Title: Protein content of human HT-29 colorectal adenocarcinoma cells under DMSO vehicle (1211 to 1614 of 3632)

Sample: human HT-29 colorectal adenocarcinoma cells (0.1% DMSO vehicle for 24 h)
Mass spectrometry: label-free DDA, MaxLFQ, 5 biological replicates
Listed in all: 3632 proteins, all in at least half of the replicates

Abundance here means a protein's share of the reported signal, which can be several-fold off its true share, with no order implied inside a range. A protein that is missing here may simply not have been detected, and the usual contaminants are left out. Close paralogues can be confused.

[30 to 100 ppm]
gene	name
A0ABB0MV19	Small ribosomal subunit protein bS6m
AATF	Protein AATF
ABCB7	Iron-sulfur clusters transporter ABCB7, mitochondrial
ABCD1	ATP-binding cassette sub-family D member 1
ABHD10	Palmitoyl-protein thioesterase ABHD10, mitochondrial
ACBD3	Golgi resident protein GCP60
ACO2	Aconitate hydratase, mitochondrial
ACOT13	Acyl-coenzyme A thioesterase 13
ACP1	Low molecular weight phosphotyrosine protein phosphatase
ACSF2	Medium-chain acyl-CoA ligase ACSF2, mitochondrial
ACSL1	Long-chain-fatty-acid--CoA ligase 1
ADGRG1	Adhesion G-protein coupled receptor G1
ADNP	Activity-dependent neuroprotector homeobox protein
AGO2	Protein argonaute-2
AGPAT2	1-acyl-sn-glycerol-3-phosphate acyltransferase beta
AGPAT5	1-acyl-sn-glycerol-3-phosphate acyltransferase epsilon
AHSA1	Activator of 90 kDa heat shock protein ATPase homolog 1
AIP	peptidylprolyl isomerase
AKR1A1	Aldo-keto reductase family 1 member A1
AKR7A3	Aldo-keto reductase family 7 member A3
ALG3	Dol-P-Man:Man(5)GlcNAc(2)-PP-Dol alpha-1,3-mannosyltransferase
ANP32B	Acidic leucine-rich nuclear phosphoprotein 32 family member B
AP3M1	AP-3 complex subunit mu-1
APRT	Adenine phosphoribosyltransferase
ARF6	ADP-ribosylation factor 6
ARPC5L	Actin-related protein 2/3 complex subunit 5-like protein
ASNS	Asparagine synthetase [glutamine-hydrolyzing]
ATL3	Atlastin-3
ATP13A1	Endoplasmic reticulum transmembrane helix translocase
ATP6V0C	V-type proton ATPase 16 kDa proteolipid subunit c
AUP1	Lipid droplet-regulating VLDL assembly factor AUP1
B2R7T5	cDNA, FLJ93595
B3KX82	E3 ubiquitin-protein ligase synoviolin
B7Z2X4	Gelsolin
BAG2	BAG family molecular chaperone regulator 2
BAX	Apoptosis regulator BAX
BAZ1B	Tyrosine-protein kinase BAZ1B
BCKDHA	2-oxoisovalerate dehydrogenase subunit alpha, mitochondrial
BCS1L	Mitochondrial chaperone BCS1
BPHL	Serine hydrolase BPHL
BSCL2	Seipin
BSG	Basigin
BST2	Bone marrow stromal antigen 2
BTF3L4	Transcription factor BTF3 homolog 4
C8orf82	UPF0598 protein C8orf82
CALM1	Calmodulin-1
CAMK2D	Calcium/calmodulin-dependent protein kinase type II subunit delta
CAPN2	Calpain-2 catalytic subunit
CAPN5	Calpain-5
CAPZA1	F-actin-capping protein subunit alpha-1
CAPZB	F-actin-capping protein subunit beta
CBX8	Chromobox protein homolog 8
CCDC47	PAT complex subunit CCDC47
CCT5	T-complex protein 1 subunit epsilon
CCT8	T-complex protein 1 subunit theta
CD151	CD151 antigen
CD44	CD44 antigen
CD63	CD63 antigen
CDC37	Hsp90 co-chaperone Cdc37
CDC40	Pre-mRNA-processing factor 17
CDC5L	Cell division cycle 5-like protein
CDH1	Cadherin-1
CHAMP1	Chromosome alignment-maintaining phosphoprotein 1
CHD1	Chromodomain-helicase-DNA-binding protein 1
CHDH	Choline dehydrogenase, mitochondrial
CHMP2A	Charged multivesicular body protein 2a
CHMP5	Charged multivesicular body protein 5
CISD1	CDGSH iron-sulfur domain-containing protein 1
CLIC4	Chloride intracellular channel protein 4
CLINT1	Clathrin interactor 1
CLPX	ATP-dependent clpX-like chaperone, mitochondrial
CMSS1	Protein CMSS1
CMTR1	Cap-specific mRNA (nucleoside-2'-O-)-methyltransferase 1
COASY	Bifunctional coenzyme A synthase
COPG2	Coatomer subunit gamma-2
CORO1B	Coronin-1B
COTL1	Coactosin-like protein
COX15	Heme A synthase COX15
CPSF6	Cleavage and polyadenylation specificity factor subunit 6
CPSF7	Cleavage and polyadenylation specificity factor subunit 7
CREB1	Cyclic AMP-responsive element-binding protein 1
CSNK1D	Casein kinase I isoform delta
CSRP1	Cysteine and glycine-rich protein 1
CST3	Cystatin-C
CTSZ	Cathepsin Z
CTTN	Src substrate cortactin
CUL1	Cullin-1
DAP3	Small ribosomal subunit protein mS29
DBI	Acyl-CoA-binding protein
DCAF13	DDB1- and CUL4-associated factor 13
DDX10	Probable ATP-dependent RNA helicase DDX10
DDX28	Probable ATP-dependent RNA helicase DDX28
DDX39A	ATP-dependent RNA helicase DDX39A
DDX47	Probable ATP-dependent RNA helicase DDX47
DECR1	2,4-dienoyl-CoA reductase [(3E)-enoyl-CoA-producing], mitochondrial
derp12	dihydrolipoyl dehydrogenase
DGAT1	Diacylglycerol O-acyltransferase 1
DHODH	Dihydroorotate dehydrogenase (quinone), mitochondrial
DIMT1	Dimethyladenosine transferase
DLD	Dihydrolipoyl dehydrogenase, mitochondrial
DNAJB11	DnaJ homolog subfamily B member 11
DNAJC3	DnaJ homolog subfamily C member 3
DNM2	Dynamin-2
DNMT1	DNA (cytosine-5)-methyltransferase 1
DRAP1	Dr1-associated corepressor
DYNLL1	Dynein light chain 1, cytoplasmic
ECT2	Protein ECT2
EIF3CL	Eukaryotic translation initiation factor 3 subunit C-like protein
EIF3E	Eukaryotic translation initiation factor 3 subunit E
EIF4B	Eukaryotic translation initiation factor 4B
EIF4E	Eukaryotic translation initiation factor 4E
EIF5	Eukaryotic translation initiation factor 5
ELMOD2	ELMO domain-containing protein 2
EML4	Echinoderm microtubule-associated protein-like 4
EPCAM	Epithelial cell adhesion molecule
EPHA2	Ephrin type-A receptor 2
EPS8	Epidermal growth factor receptor kinase substrate 8
EPS8L1	Epidermal growth factor receptor kinase substrate 8-like protein 1
EPS8L2	Epidermal growth factor receptor kinase substrate 8-like protein 2
ERG28	Ergosterol biosynthetic protein 28 homolog
ERGIC1	Endoplasmic reticulum-Golgi intermediate compartment protein 1
ERGIC2	Endoplasmic reticulum-Golgi intermediate compartment protein 2
ERLEC1	Endoplasmic reticulum lectin 1
ERP44	Endoplasmic reticulum resident protein 44
ETHE1	Persulfide dioxygenase ETHE1, mitochondrial
FA2H	Fatty acid 2-hydroxylase
FARSA	Phenylalanine--tRNA ligase alpha subunit
FASTKD2	FAST kinase domain-containing protein 2, mitochondrial
FDFT1	Squalene synthase
FKBP11	Peptidyl-prolyl cis-trans isomerase FKBP11
FLOT1	Flotillin-1
FRG1	Protein FRG1
G3BP2	Ras GTPase-activating protein-binding protein 2
GALE	UDP-glucose 4-epimerase
GALNT4	Polypeptide N-acetylgalactosaminyltransferase 4
GARS1	Glycine--tRNA ligase
GART	Trifunctional purine biosynthetic protein adenosine-3
GBA1	Lysosomal acid glucosylceramidase
GCDH	Glutaryl-CoA dehydrogenase, mitochondrial
GCLC	Glutamate--cysteine ligase catalytic subunit
GDF15	Growth/differentiation factor 15
GDI1	Rab GDP dissociation inhibitor alpha
GGCT	Gamma-glutamylcyclotransferase
GLYR1	Cytokine-like nuclear factor N-PAC
GNAI2	Guanine nucleotide-binding protein G(i) subunit alpha-2
GNAS	Guanine nucleotide-binding protein G(s) subunit alpha isoforms short
GPAA1	GPI-anchor transamidase component GPAA1
GPR89A	Golgi pH regulator A
GRB7	Growth factor receptor-bound protein 7
GTF3C4	General transcription factor 3C polypeptide 4
GTF3C5	General transcription factor 3C polypeptide 5
GTPBP6	Putative GTP-binding protein 6
HELZ2	3'-5' exoribonuclease HELZ2
HK1	Hexokinase-1
HKDC1	Hexokinase HKDC1
HLA-A	HLA class I histocompatibility antigen, A alpha chain
HLA-B	HLA class I histocompatibility antigen, B alpha chain
HMGCL	Hydroxymethylglutaryl-CoA lyase, mitochondrial
HMOX2	Heme oxygenase 2
HPRT1	Hypoxanthine-guanine phosphoribosyltransferase
HUWE1	E3 ubiquitin-protein ligase HUWE1
ICMT	Protein-S-isoprenylcysteine O-methyltransferase
IDH1	Isocitrate dehydrogenase [NADP] cytoplasmic
IDH3G	Isocitrate dehydrogenase [NAD] subunit gamma, mitochondrial
IGF2BP2	Insulin-like growth factor 2 mRNA-binding protein 2
IMP3	U3 small nucleolar ribonucleoprotein protein IMP3
KGD4	Alpha-ketoglutarate dehydrogenase component 4
KIF5B	Kinesin-1 heavy chain
KLHDC4	Kelch domain-containing protein 4
KLK10	KLK10 protein
KNOP1	Lysine-rich nucleolar protein 1
KPNA2	Importin subunit alpha-1
KRT20	Keratin, type I cytoskeletal 20
LACTB2	Endoribonuclease LACTB2
LAD1	Ladinin-1
LAMTOR3	Ragulator complex protein LAMTOR3
LAMTOR4	Ragulator complex protein LAMTOR4
LGALS9	Galectin-9
LIG3	DNA ligase 3
LMNA	Prelamin-A/C
LPCAT1	Lysophosphatidylcholine acyltransferase 1
LPCAT2	Lysophosphatidylcholine acyltransferase 2
LPCAT4	Lysophospholipid acyltransferase LPCAT4
LSR	Lipolysis-stimulated lipoprotein receptor
LSS	Lanosterol synthase
LTA4H	Leukotriene A-4 hydrolase
LYRM4	LYR motif-containing protein 4
MANF	Mesencephalic astrocyte-derived neurotrophic factor
MAOA	Amine oxidase [flavin-containing] A
MAPRE1	Microtubule-associated protein RP/EB family member 1
MARK2	Serine/threonine-protein kinase MARK2
MARS2	Methionine--tRNA ligase, mitochondrial
MBD2	Methyl-CpG-binding domain protein 2
MCCC1	Methylcrotonoyl-CoA carboxylase subunit alpha, mitochondrial
MDH1	Malate dehydrogenase, cytoplasmic
ME2	NAD-dependent malic enzyme, mitochondrial
MESD	LRP chaperone MESD
METAP1	Methionine aminopeptidase 1
MMS19	MMS19 nucleotide excision repair protein homolog
MOV10	Helicase MOV-10
MPG	DNA-3-methyladenine glycosylase
MRPL1	Large ribosomal subunit protein uL1m
MRPL34	Large ribosomal subunit protein bL34m
MRPL40	Large ribosomal subunit protein mL40
MRPL43	Large ribosomal subunit protein mL43
MRPS11	Small ribosomal subunit protein uS11m
MRPS21	Small ribosomal subunit protein bS21m
MRPS23	Small ribosomal subunit protein mS23
MRPS26	Small ribosomal subunit protein mS26
MRPS28	Small ribosomal subunit protein bS1m
MRPS31	Small ribosomal subunit protein mS31
MSMO1	Methylsterol monooxygenase 1
MTA2	Metastasis-associated protein MTA2
MTAP	S-methyl-5'-thioadenosine phosphorylase
MTREX	Exosome RNA helicase MTR4
MTX1	Metaxin-1
MYEF2	Myelin expression factor 2
MYO18A	Unconventional myosin-XVIIIa
NAA10	N-alpha-acetyltransferase 10
NAA50	N-alpha-acetyltransferase 50
NAP1L4	Nucleosome assembly protein 1-like 4
NARS2	Asparaginyl-tRNA synthetase
NCBP1	Nuclear cap-binding protein subunit 1
NCOA5	Nuclear receptor coactivator 5
NDUFA11	NADH dehydrogenase [ubiquinone] 1 alpha subcomplex subunit 11
NDUFA6	NADH dehydrogenase [ubiquinone] 1 alpha subcomplex subunit 6
NDUFA7	NADH dehydrogenase [ubiquinone] 1 alpha subcomplex subunit 7
NDUFB8	NADH dehydrogenase [ubiquinone] 1 beta subcomplex subunit 8, mitochondrial
NDUFV3	NADH dehydrogenase [ubiquinone] flavoprotein 3, mitochondrial
NFIC	Nuclear factor 1 C-type
NFXL1	NF-X1-type zinc finger protein NFXL1
NHERF1	Na(+)/H(+) exchange regulatory cofactor NHE-RF1
NIBAN2	Protein Niban 2
NME3	Nucleoside diphosphate kinase 3
NNT	NAD(P) transhydrogenase, mitochondrial
NOP16	Nucleolar protein 16
NRAS	GTPase NRas
NSFL1C	NSFL1 cofactor p47
NSUN5	28S rRNA (cytosine-C(5))-methyltransferase
NUDC	Nuclear migration protein nudC
NUDT19	Acyl-coenzyme A diphosphatase NUDT19
OAS2	2'-5'-oligoadenylate synthase 2
OPA1	Dynamin-like GTPase OPA1, mitochondrial
ORMDL2	ORM1-like protein 2
ORMDL3	ORM1-like protein 3
OSBP	Oxysterol-binding protein 1
OSBPL8	Oxysterol-binding protein-related protein 8
OTUB1	Ubiquitin thioesterase OTUB1
PABPN1	Polyadenylate-binding protein 2
PAFAH1B1	Platelet-activating factor acetylhydrolase IB subunit beta
PAK1IP1	p21-activated protein kinase-interacting protein 1
PCNA	Proliferating cell nuclear antigen
PCNP	PEST proteolytic signal-containing nuclear protein
PDCD10	Programmed cell death protein 10
PEDS1	Plasmanylethanolamine desaturase 1
PEF1	Peflin
PEX11B	Peroxisomal membrane protein 11B
PFKL	ATP-dependent 6-phosphofructokinase, liver type
PHIP	PH-interacting protein
PITPNB	Phosphatidylinositol transfer protein beta isoform
PITRM1	Presequence protease, mitochondrial
PLA2G4A	Cytosolic phospholipase A2
PNP	Purine nucleoside phosphorylase
POF1B	Protein POF1B
POGZ	Pogo transposable element with ZNF domain
PPAN	Suppressor of SWI4 1 homolog
PPIF	Peptidyl-prolyl cis-trans isomerase F, mitochondrial
PPIG	Peptidyl-prolyl cis-trans isomerase G
PPP2R1A	Serine/threonine-protein phosphatase 2A 65 kDa regulatory subunit A alpha isoform
PPP3CA	Protein phosphatase 3 catalytic subunit alpha
PPP6C	Serine/threonine-protein phosphatase 6 catalytic subunit
PRKAR2A	cAMP-dependent protein kinase type II-alpha regulatory subunit
PRKRA	Interferon-inducible double-stranded RNA-dependent protein kinase activator A
PRPF31	U4/U6 small nuclear ribonucleoprotein Prp31
PRPF4	U4/U6 small nuclear ribonucleoprotein Prp4
PRPF6	Pre-mRNA-processing factor 6
PSMB2	Proteasome subunit beta type-2
PSMB4	Proteasome subunit beta type-4
PSMB5	Proteasome subunit beta type-5
PSMD14	26S proteasome non-ATPase regulatory subunit 14
PSMD4	26S proteasome non-ATPase regulatory subunit 4
PTBP3	Polypyrimidine tract-binding protein 3
PTPMT1	Phosphatidylglycerophosphatase and protein-tyrosine phosphatase 1
PUF60	Poly(U)-binding-splicing factor PUF60
RAB21	Ras-related protein Rab-21
RAB35	Ras-related protein Rab-35
RAB3D	Ras-related protein Rab-3D
RAB5B	Ras-related protein Rab-5B
RAB8A	Ras-related protein Rab-8A
RABAC1	Prenylated Rab acceptor protein 1
RAD23B	UV excision repair protein RAD23 homolog B
RAP2B	Ras-related protein Rap-2b
RARS1	Arginine--tRNA ligase, cytoplasmic
RASA1	Ras GTPase-activating protein 1
RBM14	RNA-binding protein 14
RBM34	RNA-binding protein 34
RBM42	RNA-binding protein 42
RECQL	ATP-dependent DNA helicase Q1
REEP5	Receptor expression-enhancing protein 5
REPIN1	DNA-binding protein REPIN1
RFC1	Replication factor C subunit 1
RFX1	MHC class II regulatory factor RFX1
RO60	RNA-binding protein RO60
RPA1	Replication protein A 70 kDa DNA-binding subunit
RPF1	Ribosome production factor 1
RRP1	Ribosomal RNA processing protein 1 homolog A
RRP8	Ribosomal RNA-processing protein 8
RUSF1	RUS family member 1
SAE1	SUMO-activating enzyme subunit 1
SAMM50	Sorting and assembly machinery component 50 homolog
SAP18	Histone deacetylase complex subunit SAP18
SARNP	SAP domain-containing ribonucleoprotein
SARS1	Serine--tRNA ligase, cytoplasmic
SARS2	Serine--tRNA ligase, mitochondrial
SBDS	Ribosome maturation protein SBDS
SCAMP1	Secretory carrier-associated membrane protein 1
SCAMP4	Secretory carrier-associated membrane protein 4
SCO1	Protein SCO1 homolog, mitochondrial
SDF2	Stromal cell-derived factor 2
SDF2L1	Stromal cell-derived factor 2-like protein 1
SDHB	Succinate dehydrogenase [ubiquinone] iron-sulfur subunit, mitochondrial
SDHC	Succinate dehydrogenase cytochrome b560 subunit, mitochondrial
SDR39U1	Epimerase family protein SDR39U1
SEC23A	Protein transport protein Sec23A
SEC23B	Protein transport protein Sec23B
SEC24C	Protein transport protein Sec24C
SELENOT	Thioredoxin reductase-like selenoprotein T
SENP3	Sentrin-specific protease 3
SF3A1	Splicing factor 3A subunit 1
SF3A2	Splicing factor 3A subunit 2
SFXN4	Sideroflexin-4
SLC25A17	Peroxisomal membrane protein PMP34
SLC25A32	Solute carrier family 25 member 32
SLC38A2	Sodium-coupled neutral amino acid symporter 2
SLC41A3	Solute carrier family 41 member 3
SLTM	SAFB-like transcription modulator
SMARCD2	SWI/SNF-related matrix-associated actin-dependent regulator of chromatin subfamily D member 2
SMC3	Structural maintenance of chromosomes protein 3
SPOUT1	28S rRNA (uridine-N(3))-methyltransferase
SPR	Sepiapterin reductase
SQSTM1	Sequestosome-1
SRP72	Signal recognition particle subunit SRP72
SRRM1	Serine/arginine repetitive matrix protein 1
SRRT	Serrate RNA effector molecule homolog
SSR1	Translocon-associated protein subunit alpha
SSR3	Translocon-associated protein subunit gamma
ST3GAL1	CMP-N-acetylneuraminate-beta-galactosamide-alpha-2,3-sialyltransferase 1
STAT1	Signal transducer and activator of transcription 1-alpha/beta
STAU2	Double-stranded RNA-binding protein Staufen homolog 2
STIP1	Stress-induced-phosphoprotein 1
STMN1	Stathmin
SURF1	Surfeit locus protein 1
TAP2	Antigen peptide transporter 2
TCOF1	Treacle protein
TES	Testin
THOC5	THO complex subunit 5
THOC6	THO complex subunit 6
THUMPD1	THUMP domain-containing protein 1
TMA16	Translation machinery-associated protein 16
TMEM126A	Transmembrane protein 126A
TMEM165	Putative divalent cation/proton antiporter TMEM165
TMEM201	Transmembrane protein 201
TMEM38B	Trimeric intracellular cation channel type B
TNS4	Tensin-4
TOP2B	DNA topoisomerase 2-beta
TOR1AIP1	Torsin-1A-interacting protein 1
TP53BP1	TP53-binding protein 1
TPPP3	Tubulin polymerization-promoting protein family member 3
TPT1	Translationally-controlled tumor protein
TSFM	Elongation factor Ts, mitochondrial
TSR1	Pre-rRNA-processing protein TSR1 homolog
TUBG1	Tubulin gamma-1 chain
TWF1	Twinfilin-1
UBA6	Ubiquitin-like modifier-activating enzyme 6
UBE2I	SUMO-conjugating enzyme UBC9
UBE2V2	Ubiquitin-conjugating enzyme E2 variant 2
UBR4	E3 ubiquitin-protein ligase UBR4
UGP2	UTP--glucose-1-phosphate uridylyltransferase
UQCC2	Ubiquinol-cytochrome c reductase complex assembly factor 2
USP14	Ubiquitin carboxyl-terminal hydrolase 14
VAMP7	Vesicle-associated membrane protein 7
VAT1	Synaptic vesicle membrane protein VAT-1 homolog
VPS26A	Vacuolar protein sorting-associated protein 26A
VPS29	Vacuolar protein sorting-associated protein 29
VPS35	Vacuolar protein sorting-associated protein 35
WARS1	Tryptophan--tRNA ligase, cytoplasmic
WDFY1	WD repeat and FYVE domain-containing protein 1
WDR12	Ribosome biogenesis protein WDR12
WDR46	WD repeat-containing protein 46
WFS1	Wolframin
XPO1	Exportin-1
XRCC1	DNA repair protein XRCC1
XRN2	5'-3' exoribonuclease 2
YARS1	Tyrosine--tRNA ligase, cytoplasmic
YIPF3	Protein YIPF3
YWHAQ	14-3-3 protein theta
YY1	Transcriptional repressor protein YY1
ZC3H15	Zinc finger CCCH domain-containing protein 15
ZDHHC13	Palmitoyltransferase ZDHHC13
ZDHHC3	Palmitoyltransferase ZDHHC3
ZFPL1	Zinc finger protein-like 1
ZMYM4	Zinc finger MYM-type protein 4
ZNF22	Zinc finger protein 22
ZNF638	Zinc finger protein 638